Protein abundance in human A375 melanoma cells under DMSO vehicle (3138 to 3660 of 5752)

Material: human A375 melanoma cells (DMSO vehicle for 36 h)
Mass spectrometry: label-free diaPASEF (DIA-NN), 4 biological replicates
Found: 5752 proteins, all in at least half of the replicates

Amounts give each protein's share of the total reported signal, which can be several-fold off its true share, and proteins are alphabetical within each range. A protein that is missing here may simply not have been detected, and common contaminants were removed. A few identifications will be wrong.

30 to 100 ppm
A0A087WZ62 Mannosyltransferase
AAK1 non-specific serine/threonine protein kinase
AARSD1 Alanyl-tRNA editing protein Aarsd1
AASS Alpha-aminoadipic semialdehyde synthase, mitochondrial
ABCB6 ATP-binding cassette sub-family B member 6
ABCD3 ATP-binding cassette sub-family D member 3
ABHD12 Lysophosphatidylserine lipase ABHD12
ACADSB Short/branched chain specific acyl-CoA dehydrogenase, mitochondrial
ACBD5 Acyl-CoA-binding domain-containing protein 5
ACOX3 Peroxisomal acyl-coenzyme A oxidase 3
ACP2 Lysosomal acid phosphatase
ACTR10 Actin-related protein 10
ADISSP Adipose-secreted signaling protein
AFG2B ATPase family gene 2 protein homolog B
AGMO Alkylglycerol monooxygenase
AGPAT5 1-acyl-sn-glycerol-3-phosphate acyltransferase epsilon
AIDA Axin interactor, dorsalization-associated protein
AIFM2 Ferroptosis suppressor protein 1
ALG2 Alpha-1,3/1,6-mannosyltransferase ALG2
ALKBH2 DNA oxidative demethylase ALKBH2
ANAPC10 Anaphase-promoting complex subunit 10
ANAPC4 Anaphase-promoting complex subunit 4
ANAPC5 Anaphase-promoting complex subunit 5
ANKFY1 Rabankyrin-5
ANKLE2 Ankyrin repeat and LEM domain-containing protein 2
ANKRD13A Ankyrin repeat domain-containing protein 13A
ANKRD28 Serine/threonine-protein phosphatase 6 regulatory ankyrin repeat subunit A
AP1S2 AP-1 complex subunit sigma-2
APOBEC3B DNA dC->dU-editing enzyme APOBEC-3B
APOL2 Apolipoprotein L2
ARAF Serine/threonine-protein kinase A-Raf
ARFGEF1 Brefeldin A-inhibited guanine nucleotide-exchange protein 1
ARHGAP18 Rho GTPase-activating protein 18
ARHGAP4 Rho GTPase-activating protein 4
ARID1B AT-rich interactive domain-containing protein 1B
ARK2N Protein ARK2N
ARL2BP ADP-ribosylation factor-like protein 2-binding protein
ARL6IP4 ADP-ribosylation factor-like protein 6-interacting protein 4
ARMC1 Armadillo repeat-containing protein 1
ARMC9 LisH domain-containing protein ARMC9
ARMCX3 Armadillo repeat-containing X-linked protein 3
ARMT1 Damage-control phosphatase ARMT1
ASB9 Ankyrin repeat and SOCS box protein 9
ASH2L Set1/Ash2 histone methyltransferase complex subunit ASH2
ATG16L1 Autophagy-related protein 16-1
ATG7 Ubiquitin-like modifier-activating enzyme ATG7
ATPAF2 ATP synthase mitochondrial F1 complex assembly factor 2
BAG5 BAG family molecular chaperone regulator 5
BAIAP2L1 BAR/IMD domain-containing adapter protein 2-like 1
BAK1 Bcl-2 homologous antagonist/killer
BBX HMG box transcription factor BBX
BCL2L13 Bcl-2-like protein 13
BCS1L Mitochondrial chaperone BCS1
BET1 BET1 homolog
BNIP1 Vesicle transport protein SEC20
BNIP2 BCL2/adenovirus E1B 19 kDa protein-interacting protein 2
BOD1L1 Biorientation of chromosomes in cell division 1 like 1
BRCC3 Lys-63-specific deubiquitinase BRCC36
BRD2 Bromodomain-containing protein 2
BRK1 Protein BRICK1
C12orf57 Protein C10
C17orf75 Protein Njmu-R1
C5orf22 UPF0489 protein C5orf22
CAPN7 Calpain-7
CARNMT1 Carnosine N-methyltransferase
CAVIN3 Caveolae-associated protein 3
CBR3 Carbonyl reductase [NADPH] 3
CC2D1B Coiled-coil and C2 domain-containing protein 1B
CCDC134 Coiled-coil domain-containing protein 134
CCDC50 Coiled-coil domain-containing protein 50
CCDC88A Girdin
CCNH Cyclin-H
CCNT1 Cyclin-T1
CDC27 Cell division cycle protein 27 homolog
CDK12 Cyclin-dependent kinase 12
CDS2 Phosphatidate cytidylyltransferase 2
CEP250 Centrosome-associated protein CEP250
CEP55 Centrosomal protein of 55 kDa
CEP97 Centrosomal protein of 97 kDa
CERT1 Ceramide transfer protein
CHAF1A Chromatin assembly factor 1 subunit A
CHCHD1 Small ribosomal subunit protein mS37
CHD8 Chromodomain-helicase-DNA-binding protein 8
CHMP7 Charged multivesicular body protein 7
CHRAC1 Chromatin accessibility complex protein 1
CHUK Inhibitor of nuclear factor kappa-B kinase subunit alpha
CLASP2 CLIP-associating protein 1
CNOT2 CCR4-NOT transcription complex subunit 2
COG2 Conserved oligomeric Golgi complex subunit 2
COG6 Conserved oligomeric Golgi complex subunit 6
COIL Coilin
COMMD3 COMM domain-containing protein 3
COMMD8 COMM domain-containing protein 8
COPS7A COP9 signalosome complex subunit 7a
CORO7 Coronin-7
COX15 Heme A synthase COX15
COX19 Cytochrome c oxidase assembly protein COX19
CPPED1 Serine/threonine-protein phosphatase CPPED1
CRACR2A EF-hand calcium-binding domain-containing protein 4B
CRADD Death domain-containing protein CRADD
CREBBP CREB-binding protein
CTNNBIP1 Beta-catenin-interacting protein 1
CTPS2 CTP synthase 2
CWC15 Spliceosome-associated protein CWC15 homolog
CWC22 Pre-mRNA-splicing factor CWC22 homolog
CYB5R1 NADH-cytochrome b5 reductase 1
CYTH1 Cytohesin-1
DCBLD2 Discoidin, CUB and LCCL domain-containing protein 2
DDRGK1 DDRGK domain-containing protein 1
DDX10 Probable ATP-dependent RNA helicase DDX10
DDX51 ATP-dependent RNA helicase DDX51
DDX59 Probable ATP-dependent RNA helicase DDX59
DECR1 2,4-dienoyl-CoA reductase [(3E)-enoyl-CoA-producing], mitochondrial
DHX57 Putative ATP-dependent RNA helicase DHX57
DIP2B Disco-interacting protein 2 homolog B
DMAP1 DNA methyltransferase 1-associated protein 1
DNAJC17 DnaJ homolog subfamily C member 17
DNAJC6 Auxilin
DNASE2 Deoxyribonuclease-2-alpha
DOCK1 Dedicator of cytokinesis protein 1
DOCK5 Dedicator of cytokinesis protein 5
DPYSL5 Dihydropyrimidinase-related protein 5
DUSP3 Dual specificity protein phosphatase 3
DYNC2H1 Cytoplasmic dynein 2 heavy chain 1
E9PSI1 Transmembrane 9 superfamily member
EARS2 Nondiscriminating glutamyl-tRNA synthetase EARS2, mitochondrial
EBP 3-beta-hydroxysteroid-Delta(8),Delta(7)-isomerase
ECE1 Endothelin-converting enzyme 1
ECI2 Enoyl-CoA delta isomerase 2
EFL1 Elongation factor-like GTPase 1
EGLN1 Egl nine homolog 1
EHBP1 EH domain-binding protein 1
EIF1AD Probable RNA-binding protein EIF1AD
EMC4 ER membrane protein complex subunit 4
EMC7 Endoplasmic reticulum membrane protein complex subunit 7
EML3 Echinoderm microtubule-associated protein-like 3
EPB41 Protein 4.1
EPHB3 Ephrin type-B receptor 3
ERCC4 DNA repair endonuclease XPF
ERCC5 DNA excision repair protein ERCC-5
ERGIC3 Endoplasmic reticulum-Golgi intermediate compartment protein 3
ERI3 ERI1 exoribonuclease 3
ERLEC1 Endoplasmic reticulum lectin 1
ERRFI1 ERBB receptor feedback inhibitor 1
EXOC7 Exocyst complex component 7
FADS3 Fatty acid desaturase 3
FAM91A1 Protein FAM91A1
FASTKD5 FAST kinase domain-containing protein 5, mitochondrial
FBXO7 F-box only protein 7
FBXW11 F-box/WD repeat-containing protein 11
FKBP15 FK506-binding protein 15
FLVCR1 Choline/ethanolamine transporter FLVCR1
FMNL2 Formin-like protein 2
FNBP1 Formin binding protein 1
FOXK1 Forkhead box protein K1
FRMD4A FERM domain-containing protein 4A
FRYL Protein furry homolog-like
FTSJ1 tRNA (cytidine(32)/guanosine(34)-2'-O)-methyltransferase
GALK2 N-acetylgalactosamine kinase
GAMT Guanidinoacetate N-methyltransferase
GATD1 Glutamine amidotransferase-like class 1 domain-containing protein 1
GBA1 Lysosomal acid glucosylceramidase
GEMIN2 Gem-associated protein 2
GEMIN8 Gem-associated protein 8
GFUS GDP-L-fucose synthase
GGT7 Glutathione hydrolase 7
GINS3 DNA replication complex GINS protein PSF3
GLA Alpha-galactosidase A
GMPPA Mannose-1-phosphate guanylyltransferase regulatory subunit alpha
GOLIM4 Golgi integral membrane protein 4
GORASP2 Golgi reassembly-stacking protein 2
GPT2 Alanine aminotransferase 2
GPX8 Probable glutathione peroxidase 8
GRAMD1A Protein Aster-A
GSK3A Glycogen synthase kinase-3 alpha
GTF2E1 General transcription factor IIE subunit 1
GTF2E2 Transcription initiation factor IIE subunit beta
GTF2H2/GTF2H2C General transcription factor IIH subunit 2
GTF3C4 General transcription factor 3C polypeptide 4
GTPBP10 GTP-binding protein 10
GULP1 PTB domain-containing engulfment adapter protein 1
HAGH Hydroxyacylglutathione hydrolase, mitochondrial
HAUS6 HAUS augmin-like complex subunit 6
HEBP2 Heme-binding protein 2
HECTD1 E3 ubiquitin-protein ligase HECTD1
HLA-B HLA class I histocompatibility antigen, B alpha chain
HLA-DPA1 HLA class II histocompatibility antigen, DP alpha 1 chain
HLA-DPB1 HLA class II histocompatibility antigen, DP beta 1 chain
HMGCS1 Hydroxymethylglutaryl-CoA synthase, cytoplasmic
HPDL 4-hydroxyphenylpyruvate dioxygenase-like protein
HSPA13 Heat shock 70 kDa protein 13
HTT Huntingtin
IBA57 Iron-sulfur cluster assembly factor IBA57, mitochondrial
IFRD2 Interferon-related developmental regulator 2
ILKAP Integrin-linked kinase-associated serine/threonine phosphatase 2C
IMPACT Protein IMPACT
INIP SOSS complex subunit C
INPPL1 Phosphatidylinositol 3,4,5-trisphosphate 5-phosphatase 2
INTS13 Integrator complex subunit 13
ISCA2 Iron-sulfur cluster assembly 2 homolog, mitochondrial
IST1 IST1 homolog
ISYNA1 Inositol-3-phosphate synthase 1
ITCH E3 ubiquitin-protein ligase Itchy homolog
ITPK1 Inositol-tetrakisphosphate 1-kinase
JUNB Transcription factor JunB
KAT8 Histone acetyltransferase KAT8
KIAA1143 Uncharacterized protein KIAA1143
KIAA1217 Sickle tail protein homolog
KIDINS220 Kinase D-interacting substrate of 220 kDa
KIF13B Kinesin-like protein KIF13B
KIF23 Kinesin-like protein KIF23
KIF2C Kinesin-like protein KIF2C
KIF3A Kinesin-like protein KIF3A
KIFBP KIF-binding protein
KNSTRN Small kinetochore-associated protein
LANCL2 LanC-like protein 2
LCLAT1 Lysocardiolipin acyltransferase 1
LDAH Lipid droplet-associated hydrolase
LDLR Low-density lipoprotein receptor
LLGL1 Lethal(2) giant larvae protein homolog 1
LPCAT2 Lysophosphatidylcholine acyltransferase 2
LPP Lipoma-preferred partner
LSG1 Large subunit GTPase 1 homolog
LSM14A Protein LSM14 homolog A
LSM6 U6 snRNA-associated Sm-like protein LSm6
LTN1 E3 ubiquitin-protein ligase listerin
LYPLAL1 Lysophospholipase-like protein 1
MAGEA10 Melanoma-associated antigen 10
MALT1 Mucosa-associated lymphoid tissue lymphoma translocation protein 1
MAN2A1 Alpha-mannosidase 2
MAP2K2 Dual specificity mitogen-activated protein kinase kinase 2
MAP2K4 Dual specificity mitogen-activated protein kinase kinase 4
MAP4K4 Mitogen-activated protein kinase kinase kinase kinase 4
MAPK9 Mitogen-activated protein kinase 9
MCAT Malonyl-CoA-acyl carrier protein transacylase, mitochondrial
MCCC1 Methylcrotonoyl-CoA carboxylase subunit alpha, mitochondrial
MEAK7 MTOR-associated protein MEAK7
MECP2 Methyl-CpG-binding protein 2
MED1 Mediator of RNA polymerase II transcription subunit 1
MED15 Mediator of RNA polymerase II transcription subunit 15
MED16 Mediator of RNA polymerase II transcription subunit 16
MED22 Mediator of RNA polymerase II transcription subunit 22
MED4 Mediator of RNA polymerase II transcription subunit 4
MEF2D Myocyte-specific enhancer factor 2D
MFSD10 Major facilitator superfamily domain-containing protein 10
MICALL1 MICAL-like protein 1
MIEN1 Migration and invasion enhancer 1
MIER1 Mesoderm induction early response protein 1
MINPP1 Multiple inositol polyphosphate phosphatase 1
MIS12 Protein MIS12 homolog
MLLT1 Protein ENL
MMUT Methylmalonyl-CoA mutase, mitochondrial
MOSPD2 Motile sperm domain-containing protein 2
MPST 3-mercaptopyruvate sulfurtransferase
MRC2 C-type mannose receptor 2
MRPS17 Small ribosomal subunit protein uS17m
MRPS25 Small ribosomal subunit protein mS25
MRPS30 Large ribosomal subunit protein mL65
MSH3 DNA mismatch repair protein Msh3
MSRA Mitochondrial peptide methionine sulfoxide reductase
MT-CO1 Cytochrome c oxidase subunit 1
MTERF3 Transcription termination factor 3, mitochondrial
MTHFS 5-formyltetrahydrofolate cyclo-ligase
MTOR Serine/threonine-protein kinase mTOR
MTX2 Metaxin-2
MYO5A Unconventional myosin-Va
NAA40 N-alpha-acetyltransferase 40
NBR1 Next to BRCA1 gene 1 protein
NCEH1 Neutral cholesterol ester hydrolase 1
NCOR1 Nuclear receptor corepressor 1
NDRG1 Protein NDRG1
NDUFAF1 Complex I intermediate-associated protein 30, mitochondrial
NDUFB7 NADH dehydrogenase [ubiquinone] 1 beta subcomplex subunit 7
NDUFB8 NADH dehydrogenase [ubiquinone] 1 beta subcomplex subunit 8, mitochondrial
NDUFB9 NADH dehydrogenase [ubiquinone] 1 beta subcomplex subunit 9
NEK7 Serine/threonine-protein kinase Nek7
NFIC Nuclear factor 1 C-type
NFIX Nuclear factor 1 X-type
NFKB2 Nuclear factor NF-kappa-B p100 subunit
NHSL1 NHS-like protein 1
NIT1 Deaminated glutathione amidase
NRAS GTPase NRas
NSD2 Histone-lysine N-methyltransferase NSD2
NSUN6 tRNA (cytosine(72)-C(5))-methyltransferase NSUN6
NT5DC1 5'-nucleotidase domain-containing protein 1
NT5DC3 5'-nucleotidase domain-containing protein 3
NT5E 5'-nucleotidase
NUDT2 Bis(5'-nucleosyl)-tetraphosphatase [asymmetrical]
NUP43 Nucleoporin Nup43
ODR4 Protein odr-4 homolog
ORC1 Origin recognition complex subunit 1
ORC4 Origin recognition complex subunit 4
OS9 Protein OS-9
OSBPL11 Oxysterol-binding protein-related protein 11
OSBPL3 Oxysterol-binding protein-related protein 3
OSBPL8 Oxysterol-binding protein-related protein 8
OSGEP tRNA N6-adenosine threonylcarbamoyltransferase
OTUD7B OTU domain-containing protein 7B
OTULIN Ubiquitin thioesterase otulin
P3H3 Prolyl 3-hydroxylase 3
P3H4 Endoplasmic reticulum protein SC65
PALM2AKAP2 PALM2-AKAP2 fusion protein
PAPOLA Poly(A) polymerase alpha
PCCA Propionyl-CoA carboxylase alpha chain, mitochondrial
PCYT1A Choline-phosphate cytidylyltransferase A
PDCD2 Programmed cell death protein 2
PDCD2L Programmed cell death protein 2-like
PDCD4 Programmed cell death protein 4
PDE6D Retinal rod rhodopsin-sensitive cGMP 3',5'-cyclic phosphodiesterase subunit delta
PDK3 [Pyruvate dehydrogenase (acetyl-transferring)] kinase isozyme 3, mitochondrial
PELO Protein pelota homolog
PEX16 Peroxisomal membrane protein PEX16
PEX3 Peroxisomal biogenesis factor 3
PHF10 PHD finger protein 10
PHF14 PHD finger protein 14
PHF23 PHD finger protein 23
PHF3 PHD finger protein 3
PHKG2 Phosphorylase b kinase gamma catalytic chain, liver/testis isoform
PHLDB1 Pleckstrin homology-like domain family B member 1
PI4K2A Phosphatidylinositol 4-kinase type 2-alpha
PIGT GPI-anchor transamidase component PIGT
PLCB3 1-phosphatidylinositol 4,5-bisphosphate phosphodiesterase beta-3
PODXL Podocalyxin
POGLUT1 Protein O-glucosyltransferase 1
POLA1 DNA polymerase alpha catalytic subunit
POLD3 DNA polymerase delta subunit 3
POLE DNA polymerase epsilon catalytic subunit A
POLR2G DNA-directed RNA polymerase II subunit RPB7
POLR2J/POLR2J2/POLR2J3 DNA-directed RNA polymerase II subunit RPB11-a
POLR3E DNA-directed RNA polymerase III subunit RPC5
POLR3H DNA-directed RNA polymerase III subunit RPC8
POR NADPH--cytochrome P450 reductase
POT1 Protection of telomeres protein 1
PPCS Phosphopantothenate--cysteine ligase
PPIC Peptidyl-prolyl cis-trans isomerase C
PPIP5K2 Inositol hexakisphosphate and diphosphoinositol-pentakisphosphate kinase 2
PPOX Protoporphyrinogen oxidase
PPP2R1B Serine/threonine-protein phosphatase 2A 65 kDa regulatory subunit A beta isoform
PRC1 Protein regulator of cytokinesis 1
PRCP Lysosomal Pro-X carboxypeptidase
PREB Guanine nucleotide-exchange factor SEC12
PRKAB1 5'-AMP-activated protein kinase subunit beta-1
PRPF38B Pre-mRNA-splicing factor 38B
PRR12 Proline-rich protein 12
PTGES Prostaglandin E synthase
PTGES2 Prostaglandin E synthase 2
PTGR2 Prostaglandin reductase 2
PTGR3 Prostaglandin reductase 3
PTPMT1 Phosphatidylglycerophosphatase and protein-tyrosine phosphatase 1
PUM2 Pumilio homolog 2
QPCTL Glutaminyl-peptide cyclotransferase-like protein
RAB12 Ras-related protein Rab-12
RAB3A Ras-related protein Rab-3A
RAB3GAP1 Rab3 GTPase-activating protein catalytic subunit
RAB4A Ras-related protein Rab-4A
RABEP2 Rab GTPase-binding effector protein 2
RABGEF1 Rab5 GDP/GTP exchange factor
RAD18 E3 ubiquitin-protein ligase RAD18
RAD23A UV excision repair protein RAD23 homolog A
RAF1 RAF proto-oncogene serine/threonine-protein kinase
RANBP10 Ran-binding protein 10
RAP2B Ras-related protein Rap-2b
RASA1 Ras GTPase-activating protein 1
RASSF8 Ras association domain-containing protein 8
RBBP6 E3 ubiquitin-protein ligase RBBP6
RBM19 Probable RNA-binding protein 19
RBM7 RNA-binding protein 7
RCC1L RCC1-like G exchanging factor-like protein
RECQL5 ATP-dependent DNA helicase Q5
REPIN1 DNA-binding protein REPIN1
RETREG2 Reticulophagy regulator 2
RETREG3 Reticulophagy regulator 3
REXO4 RNA exonuclease 4
RFX1 MHC class II regulatory factor RFX1
RHOT1 Mitochondrial Rho GTPase 1
RIMOC1 RAB7A-interacting MON1-CCZ1 complex subunit 1
RIN1 Ras and Rab interactor 1
RMND1 Required for meiotic nuclear division protein 1 homolog
RNF123 E3 ubiquitin-protein ligase RNF123
RNF213 E3 ubiquitin-protein ligase RNF213
RNGTT mRNA-capping enzyme
RPP38 Ribonuclease P protein subunit p38
S100A3 Protein S100-A3
SAMD1 Sterile alpha motif domain-containing protein 1
SAP130 Histone deacetylase complex subunit SAP130
SAP30 Histone deacetylase complex subunit SAP30
SCAF11 Protein SCAF11
SCAF4 SR-related and CTD-associated factor 4
SCAMP1 Secretory carrier-associated membrane protein 1
SCPEP1 Retinoid-inducible serine carboxypeptidase
SDC1 Syndecan-1
SDF4 45 kDa calcium-binding protein
SETD3 Actin-histidine N-methyltransferase
SETD7 Histone-lysine N-methyltransferase SETD7
SH3GLB1 Endophilin-B1
SH3PXD2A SH3 and PX domain-containing protein 2A
SIPA1 Signal-induced proliferation-associated protein 1
SLC20A1 Sodium-dependent phosphate transporter 1
SLC25A15 Mitochondrial ornithine transporter 1
SLC25A40 Mitochondrial glutathione transporter SLC25A40
SLC27A1 Long-chain fatty acid transport protein 1
SLC27A4 Long-chain fatty acid transport protein 4
SLC30A9 Proton-coupled zinc antiporter SLC30A9, mitochondrial
SLC33A1 Acetyl-coenzyme A transporter 1
SLC35F6 Solute carrier family 35 member F6
SLC44A1 Choline transporter-like protein 1
SLC4A7 Sodium bicarbonate cotransporter 3
SLC7A11 Cystine/glutamate transporter
SMAD4 Mothers against decapentaplegic homolog 4
SMARCA2 SWI/SNF-related matrix-associated actin-dependent regulator of chromatin subfamily A member 2
SMG8 Nonsense-mediated mRNA decay factor SMG8
SMPD4 Sphingomyelin phosphodiesterase 4
SNAPIN SNARE-associated protein Snapin
SNX9 Sorting nexin-9
SP110 Sp110 nuclear body protein
SPATS2 Spermatogenesis-associated serine-rich protein 2
SPEN Msx2-interacting protein
SPRYD4 SPRY domain-containing protein 4
SPTLC2 Serine palmitoyltransferase 2
SRCAP Helicase SRCAP
SRFBP1 Serum response factor-binding protein 1
SRXN1 Sulfiredoxin-1
STAMBP STAM-binding protein
STIM1 Stromal interaction molecule 1
STK26 Serine/threonine-protein kinase 26
STK3 Serine/threonine-protein kinase 3
STRN Striatin
STRN3 Striatin-3
STX16 Syntaxin-16
STXBP1 Syntaxin-binding protein 1
SUGP1 SURP and G-patch domain-containing protein 1
SUGP2 SURP and G-patch domain-containing protein 2
SUZ12 Polycomb protein SUZ12
SYNJ2BP-COX16 Cytochrome c oxidase assembly protein COX16 homolog, mitochondrial
TAB3 TGF-beta-activated kinase 1 and MAP3K7-binding protein 3
TACC2 Transforming acidic coiled-coil-containing protein 2
TACC3 Transforming acidic coiled-coil-containing protein 3
TADA3 Transcriptional adapter 3
TAF12 Transcription initiation factor TFIID subunit 12
TAF7 Transcription initiation factor TFIID subunit 7
TAF9 Transcription initiation factor TFIID subunit 9
TAMM41 Phosphatidate cytidylyltransferase, mitochondrial
TANGO6 Transport and Golgi organization protein 6 homolog
TBCC Tubulin-specific chaperone C
TCF20 Transcription factor 20
TERF2 Telomeric repeat-binding factor 2
TEX264 Testis-expressed protein 264
TEX30 Testis-expressed protein 30
THADA tRNA (32-2'-O)-methyltransferase regulator THADA
THEM6 Protein THEM6
THUMPD1 THUMP domain-containing protein 1
TIMM8B Mitochondrial import inner membrane translocase subunit Tim8 B
TIMMDC1 Complex I assembly factor TIMMDC1, mitochondrial
TLE3 Transducin-like enhancer protein 3
TLK2 Serine/threonine-protein kinase tousled-like 2
TMCO1 Calcium load-activated calcium channel
TMED4 Transmembrane emp24 domain-containing protein 4
TMEM115 Transmembrane protein 115
TMEM126A Transmembrane protein 126A
TMEM167A Protein kish-A
TMEM192 Transmembrane protein 192
TMEM201 Transmembrane protein 201
TMEM209 Transmembrane protein 209
TMEM223 Transmembrane protein 223
TMEM230 Transmembrane protein 230
TMEM97 Sigma intracellular receptor 2
TMX2 Thioredoxin-related transmembrane protein 2
TNPO2 Transportin-2
TOLLIP Toll-interacting protein
TPRKB EKC/KEOPS complex subunit TPRKB
TRAPPC3 Trafficking protein particle complex subunit 3
TRIOBP TRIO and F-actin-binding protein
TRIP10 Cdc42-interacting protein 4
TRIP11 Thyroid receptor-interacting protein 11
TRIP6 Thyroid receptor-interacting protein 6
TRMT11 tRNA (guanine(10)-N(2))-methyltransferase TRMT11
TSEN2 tRNA-splicing endonuclease subunit Sen2
TSPAN6 Tetraspanin-6
TSR3 18S rRNA aminocarboxypropyltransferase
TTC4 Tetratricopeptide repeat protein 4
TUSC3 Dolichyl-diphosphooligosaccharide--protein glycosyltransferase subunit TUSC3
UBAC1 Ubiquitin-associated domain-containing protein 1
UBE2C Ubiquitin-conjugating enzyme E2 C
UBE2H Ubiquitin-conjugating enzyme E2 H
UBR1 E3 ubiquitin-protein ligase UBR1
UBR7 Putative E3 ubiquitin-protein ligase UBR7
UFL1 E3 UFM1-protein ligase 1
UNC119B Protein unc-119 homolog B
UPF2 Regulator of nonsense transcripts 2
UQCC1 Ubiquinol-cytochrome c reductase complex assembly factor 1
USE1 Vesicle transport protein USE1
USP19 Ubiquitin carboxyl-terminal hydrolase 19
USP4 Ubiquitin carboxyl-terminal hydrolase 4
USP47 Ubiquitin carboxyl-terminal hydrolase 47
UTP11 Probable U3 small nucleolar RNA-associated protein 11
VCPIP1 Deubiquitinating protein VCPIP1
VGF Neurosecretory protein VGF
VPS33A Vacuolar protein sorting-associated protein 33A
VPS33B Vacuolar protein sorting-associated protein 33B
VPS35L VPS35 endosomal protein-sorting factor-like
VPS36 Vacuolar protein-sorting-associated protein 36
VPS4B Vacuolar protein sorting-associated protein 4B
VPS53 Vacuolar protein sorting-associated protein 53 homolog
WASF2 Actin-binding protein WASF2
WASH6P WAS protein family homolog 6
WASHC2A WASH complex subunit 2A
WASHC4 WASH complex subunit 4
WBP2 WW domain-binding protein 2
WBP4 WW domain-binding protein 4
WDR48 WD repeat-containing protein 48
WIZ Protein Wiz
XIAP E3 ubiquitin-protein ligase XIAP
XPO6 Exportin-6
XRCC1 DNA repair protein XRCC1
YIPF5 Protein YIPF5
YIPF6 Protein YIPF6
ZBTB11 Zinc finger and BTB domain-containing protein 11
ZC3HC1 Zinc finger C3HC-type protein 1
ZFC3H1 Zinc finger C3H1 domain-containing protein
ZFYVE19 Abscission/NoCut checkpoint regulator
ZGPAT Zinc finger CCCH-type with G patch domain-containing protein
ZNF687 Zinc finger protein 687
ZNF787 Zinc finger protein 787